# Mus musculus Heat shock 70 kDa protein 1B (Hspa1b) [P17879]

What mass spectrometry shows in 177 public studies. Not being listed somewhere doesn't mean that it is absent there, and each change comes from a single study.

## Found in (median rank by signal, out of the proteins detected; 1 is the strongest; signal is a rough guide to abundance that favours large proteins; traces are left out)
thymus  rank 38 of 8000 (1 study)
Th2 cells  rank 110 of 7100 (1 study)
neural retina  rank 100 of 6200 (2 studies, 38 to 170)
retina  rank 120 of 3100 (7 studies, 62 to 240)
pancreatic cancer organoids  rank 190 of 5100 (1 study)
rod photoreceptors  rank 110 of 1100 (1 study)
thoracic aorta  rank 230 of 4400 (2 studies, 190 to 260)
tear fluid  rank 120 of 1100 (1 study)
skin  rank 190 of 2600 (2 studies, 140 to 250)
embryonic fibroblasts  rank 330 of 6900 (10 studies, middle half 160 to 900)
testis  rank 360 of 7800 (4 studies, 89 to 2600)
lung fibroblasts  rank 360 of 7100 (1 study)
MPC3 cells  rank 220 of 2500 (1 study)
intestinal smooth muscle  rank 150 of 960 (1 study)
saliva  rank 250 of 2700 (1 study)
NCU10K cells  rank 320 of 3600 (1 study)
skin fibroblasts  rank 420 of 5400 (1 study)
prostate  rank 350 of 3100 (2 studies, 290 to 410)
nucleus accumbens  rank 480 of 3400 (2 studies, 150 to 820)
cone photoreceptors  rank 280 of 1100 (1 study)
fibroblasts  rank 720 of 6400 (2 studies, 610 to 830)
glomeruli  rank 910 of 9700 (1 study)
full-grown oocytes  rank 540 of 3400 (1 study)
ovary  rank 890 of 7900 (1 study)
small intestine  rank 870 of 6900 (1 study)
sperm  rank 700 of 4200 (1 study)
kidney (Mus musculus with Mouse kidney parvovirus)  rank 510 of 2100 (1 study)
intestinal crypt (Paneth cell-enriched)  rank 360 of 1000 (1 study)
glomerulus  rank 750 of 4100 (2 studies, 480 to 1000)
visceral adipose tissue  rank 930 of 6300 (2 studies, 36 to 1800)
bEnd.3 cells  rank 890 of 5600 (1 study)
colon epithelium (Mus musculus with Citrobacter rodentium)  rank 960 of 6300 (1 study)
skeletal muscle endothelial cells  rank 350 of 810 (1 study)
hepatocytes  rank 1000 of 6600 (3 studies, 200 to 1200)
mammary tumor cells  rank 680 of 2800 (2 studies, 350 to 1000)
brown adipose tissue  rank 900 of 4700 (3 studies, 680 to 2100)
cerebral cortex  rank 1100 of 6300 (5 studies, 45 to 1600)
ML-1 cells  rank 1100 of 7000 (1 study)
gastric epithelial cells  rank 910 of 4400 (1 study)
CLU177 cells  rank 890 of 4100 (1 study)
liver  rank 1000 of 5200 (34 studies, middle half 860 to 1300)
C2C12 myotubes  rank 1000 of 5400 (2 studies, 260 to 1800)
muscle  rank 860 of 3500 (1 study)
heart endothelial cells  rank 430 of 820 (1 study)
subcutaneous adipose tissue  rank 1200 of 6200 (2 studies, 130 to 2300)
intestinal villus  rank 490 of 1000 (1 study)
lung endothelial cells  rank 460 of 900 (1 study)
LLC cells  rank 1200 of 5500 (1 study)
B16 cells  rank 1200 of 5600 (1 study)
somites  rank 1500 of 7800 (1 study)
cortical astrocytes  rank 1600 of 6500 (1 study)
podocytes  rank 1800 of 7400 (1 study)
GT1-7 cells  rank 1300 of 3700 (1 study)
cultured microglia  rank 1800 of 7000 (1 study)
spinal cord  rank 1600 of 5300 (2 studies, 1200 to 1900)
left ventricle  rank 1500 of 4700 (2 studies, 1400 to 1600)
medial prefrontal cortex  rank 1100 of 2400 (1 study)
anterior presomitic mesoderm  rank 2000 of 7800 (1 study)
brainstem  rank 1600 of 5000 (2 studies, 1100 to 2100)
Hoxb8-FL cells  rank 1200 of 2600 (1 study)
CGR8 cells  rank 1900 of 6000 (1 study)
right ventricle  rank 1700 of 4800 (2 studies, 1500 to 1900)
gonadal white adipocytes  rank 2200 of 7600 (1 study)
cerebellum  rank 2000 of 6000 (3 studies, 34 to 2200)
stomach  rank 2300 of 7700 (1 study)
calvaria  rank 1800 of 4600 (1 study)
pancreas  rank 2300 of 7900 (1 study)
intestinal epithelial cells  rank 2300 of 7300 (1 study)
posterior presomitic mesoderm  rank 2500 of 7800 (1 study)
striatum  rank 2500 of 7200 (2 studies, 1600 to 3300)
cortical thymic epithelial cells  rank 1600 of 2900 (1 study)
RAW264.7 cells  rank 1800 of 3800 (2 studies)
KPK cells  rank 1800 of 3700 (1 study)
tibialis anterior muscle  rank 1600 of 3000 (1 study)
microglia  rank 2800 of 8300 (2 studies, 2800 to 2900)
pluripotent stem cells  rank 2800 of 7000 (1 study)
blood basophils  rank 2100 of 3700 (1 study)
reticulocytes  rank 1700 of 2500 (1 study)
lens  rank 1900 of 3000 (2 studies, 1800 to 2000)
KP-1 cells  rank 2300 of 3600 (1 study)
bone marrow-derived macrophages  rank 2900 of 5800 (2 studies, 600 to 5300)
B16-F10 cells  rank 3300 of 7400 (1 study)
N9 microglia  rank 3200 of 6300 (1 study)
MH22a cells  rank 3200 of 6300 (1 study)
forearm bone  rank 3300 of 6400 (1 study)
blastocyst  rank 2800 of 4200 (1 study)
pelvis  rank 3300 of 6100 (1 study)
round spermatids  rank 3200 of 5200 (1 study)
T-cell blasts  rank 2900 of 4100 (1 study)
B cells  rank 3700 of 6000 (1 study)
BV-2 cells  rank 4800 of 8100 (1 study)
femur  rank 4200 of 6200 (1 study)

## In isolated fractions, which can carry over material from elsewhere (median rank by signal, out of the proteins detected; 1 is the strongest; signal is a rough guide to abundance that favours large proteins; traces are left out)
cultured cancer cell lines, extracellular vesicles  rank 49 of 1400 (1 study)
retina, membranes  rank 240 of 4200 (1 study)
TKE2 cells, extracellular vesicles  rank 130 of 1200 (1 study)
kidney, nuclear extract  rank 360 of 7200 (1 study)
urinary bladder, integral membranes  rank 220 of 1800 (1 study)
primary myoblasts, cytoplasm  rank 320 of 3800 (1 study)
brain and spinal cord, myelin  rank 350 of 4400 (1 study)
lung, nuclear extract  rank 550 of 7400 (1 study)
cytotoxic T cells, extracellular vesicles  rank 280 of 1500 (1 study)
bone marrow, membranes  rank 680 of 8500 (1 study)
brown adipose tissue, mitochondria  rank 490 of 4300 (1 study)
forebrain excitatory neurons, nucleus  rank 360 of 2100 (1 study)
liver, post-nuclear supernatant  rank 490 of 3800 (1 study)
gastrocnemius muscle, soluble fraction  rank 670 of 4300 (1 study)
hippocampus, synaptosomes  rank 830 of 6600 (2 studies, 40 to 1600)
MC38 cells, culture medium  rank 480 of 1800 (1 study)
pancreatic cancer cells, culture medium  rank 620 of 2800 (1 study)
hippocampus, cytosol  rank 1100 of 7800 (1 study)
heart left ventricle, soluble fraction  rank 800 of 3800 (1 study)
lung, integral membranes  rank 600 of 2200 (1 study)
tail tendon, soluble fraction  rank 730 of 2600 (1 study)
liver, nuclear extract  rank 1200 of 6500 (1 study)
cerebral cortex, cytosol  rank 1400 of 8200 (1 study)
T-cell blasts, exosomes  rank 920 of 3500 (1 study)
gonadal white adipocytes, culture medium  rank 1500 of 6900 (1 study)
cerebral cortex, synaptosomes  rank 1700 of 8100 (1 study)

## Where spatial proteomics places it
cytoplasm  liver

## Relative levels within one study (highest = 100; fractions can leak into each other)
cultured microglia 100, microglia 27, BV-2 cells 8
kidney 100, liver 56, brain 46
fractions of 4T1 cells: small extracellular vesicles 100, blebbisomes 46, large extracellular vesicles 41, 2800 g pellet 32, down to motile vesicles 20

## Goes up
splenic follicular B cells from mice, sorted and activated in culture with anti-IgM and IL-4 for 24 h; Myc knockout vs control: 2-fold (n=3)
primary B cells from mouse lymph nodes, activated in culture; LPS + IL-4 stimulation vs naive: 5.2-fold (n=3)
bone marrow-derived macrophages differentiated in vitro with M-CSF from C57BL/6J mice; LPS (10 ng/ml, 24 h) vs untreated: 2.1-fold (n=4)
C2C12 mouse myoblast cells; Zbed6 knockout vs wild type: 1.6-fold
decellularized extracellular matrix of colon from mice; DSS colitis day 80 vs healthy: 2-fold (n=5)
mouse E14Tg2a embryonic stem cells; PD0325901 only (CHIR99021 withdrawn) for 1 day vs 2iL: 1.8-fold (n=3)
hearts of mice; AAV wild-type Rbm20 vs PBS, in wild-type mice: 1.9-fold (n=4)
hearts of mice; Rbm20-R636Q homozygous (DCM) vs wild type, both given PBS: 2.9-fold (n=4)
NP-40 soluble fraction of left ventricles of 14-17 week old mice; Rbm20 R636Q knock-in vs wild type: 1.8-fold (n=6)
cultured mouse keratinocytes co-cultured with dermal fibroblasts; Foxn1 overexpression vs GFP control, both in normoxia: 2.2-fold
whole lenses of postnatal day 1 C57BL/6J mice; K6W-Ub transgenic vs wild type, at postnatal day 1: 2.3-fold (n=3)
whole lenses of postnatal day 30 C57BL/6J mice vs whole lenses of postnatal day 1 C57BL/6J mice; postnatal day 30 vs postnatal day 1, wild type: 1.5-fold (n=3)
quiescent primary lung fibroblasts from mice, grown to confluence in culture; 450 mOsm/l medium vs 350 mOsm/l control, both at 37 °C: 1.9-fold (n=2)
matrix vesicles isolated from extracellular matrix of MC3T3-E1 mouse osteoblast cultures; day 21 vs day 7 of osteogenic differentiation: 1.6-fold (n=3)
mouse MH22a hepatoma cells; tirapazamine-resistant subline (kept in 5 µM tirapazamine) vs parental line: 1.9-fold (n=3)
pancreas of mice; cerulein-induced acute pancreatitis vs sham: 9.9-fold (n=6)
soleus muscle of adult male C57BL/6J mice; hypergravity (3 g) vs normal gravity (1 g): 2-fold (n=5)

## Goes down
blastocysts from C57BL/6J female x PWK/PhJ male mice, cultured in vitro from 8-cell embryos vs full-grown oocytes of C57BL/6J female mice; blastocyst vs full-grown oocyte: 20-fold (n=2)
membrane fraction of bone marrow cells from INR leukemic mice co-cultured with bone marrow endothelial cells; Compound 27 Elovl1 inhibitor (7 days) vs vehicle: 2.5-fold (n=3)
mouse embryonic fibroblasts and early iPSC colonies during reprogramming with Yamanaka factors; day 3 vs day 0 of reprogramming, wild-type: 1.5-fold (n=3)
mouse embryonic fibroblasts and early iPSC colonies during reprogramming with Yamanaka factors; day 3 vs day 0 of reprogramming, CYLD-deficient: 1.6-fold (n=3)
Slc33a1 knockout KPK mouse lung cancer cells; Slc33a1 knockout with empty vector vs Slc33a1 cDNA add-back: 1.9-fold (n=3)
mitochondria isolated from liver of adult C3H/HeJ mice; DEN-induced tumor vs saline-treated liver: 9.2-fold (n=8)
mitochondria isolated from liver of adult C3H/HeJ mice; DEN-induced tumor vs nontumor tissue of DEN-treated mice: 15-fold (n=9)
liver tissue of adult male C57BL/6N mice on a high-fat diet vs liver tissue of adult male C57BL/6N mice on a chow diet; high-fat diet vs chow diet, both vehicle-treated: 1.7-fold (n=3)
allograft tumors of mouse melanoma cells grown in C57BL/6 mice; Ndufs4 knockout vs non-targeting control: 1.4-fold (n=4)

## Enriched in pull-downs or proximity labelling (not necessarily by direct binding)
BiCAP GFP-trap pull-downs of FAM134B1-Venus fragment complexes from C2C12 myotubes; doxycycline-induced V2 complementation vs no doxycycline: 9.1-fold (n=4)
BiCAP GFP-trap pull-downs of FAM134B1-Venus fragment complexes from C2C12 myotubes; FAM134B1/FAM134B2 complex pull-down vs uninduced control: 10-fold (n=4)
streptavidin pull-downs from prostate of mice; Avi-PLEKHS1 pull-down vs untagged control pull-down, Pten wild type: 3.1-fold (n=2)

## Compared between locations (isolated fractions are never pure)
extracellular vesicles from mouse 4T1 breast cancer cells; MoVes vs small EVs: 4.4-fold lower (n=3)
extracellular vesicles from mouse 4T1 breast cancer cells; MoVes vs large EVs: 2.3-fold lower (n=3)
Mus musculus; kidney vs brain: 2.1-fold higher (n=2)
Mus musculus nuclear extract; kidney vs liver, ZT4: 4.3-fold higher (n=3)
Mus musculus nuclear extract; kidney vs liver, ZT7: 2.6-fold higher (n=3)
Mus musculus nuclear extract; kidney vs liver, ZT10: 3.4-fold higher (n=3)
Mus musculus nuclear extract; lung vs liver, ZT7: 2-fold higher (n=3)
Mus musculus nuclear extract; lung vs liver, ZT10: 3.1-fold higher (n=3)
Mus musculus; pDC vs cDC1: 1.8-fold lower (n=4)
Mus musculus T-cell blasts; TIS vs parental cell lysate: 5.6-fold higher (n=3)
Mus musculus T-cell blasts; exosomes vs parental cell lysate: 11-fold higher (n=3)
Mus musculus T-cell blasts; exosomes vs parental cell lysate: 16-fold higher (n=3)

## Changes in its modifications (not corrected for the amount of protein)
S604 phosphorylation (P17879): hippocampus of adult male C57BL/6N mice; pilocarpine-induced status epilepticus vs mock treatment, both 24 h after, diazepam given to both: 1.3-fold higher (n=4)